# SLA-DMA – Major histocompatibility complex, class II, DM alpha in Sus scrofa [Q9BEA4]

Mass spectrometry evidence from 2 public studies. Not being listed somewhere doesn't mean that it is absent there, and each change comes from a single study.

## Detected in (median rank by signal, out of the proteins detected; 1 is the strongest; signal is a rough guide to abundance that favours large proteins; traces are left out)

  proximal colon — #390 of 3500 (1 study)
  cecum — #870 of 3500 (1 study)
  lung — #2400 of 4600 (1 study)

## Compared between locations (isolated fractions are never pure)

  jejunum vs proximal colon [gastrointestinal mucus of adult pig]: 1.7x lower (n=3)